== RNASEL, 2-5A-dependent ribonuclease, Sus scrofa ==

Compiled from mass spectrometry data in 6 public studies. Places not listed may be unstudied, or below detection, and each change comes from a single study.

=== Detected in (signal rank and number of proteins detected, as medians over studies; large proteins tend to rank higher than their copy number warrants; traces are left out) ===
• endometrium; no. 1400 of 5100 (1 study)
• stomach fundus; no. 1100 of 2400 (1 study)
• ileum; no. 2100 of 3300 (1 study)
• stomach pylorus; no. 2100 of 3000 (1 study)
• distal colon; no. 2200 of 3200 (1 study)
• proximal colon; no. 2300 of 3500 (1 study)
• pituitary gland; no. 3200 of 6400 (1 study)
• lung; no. 4200 of 6100 (1 study)
• pancreatic ductal organoids; no. 4900 of 8300 (1 study)

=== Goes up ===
• born to hyperglycemic mothers vs born to normoglycemic mothers — liver of 3-day-old wild-type piglets — 1.8-fold (n=9)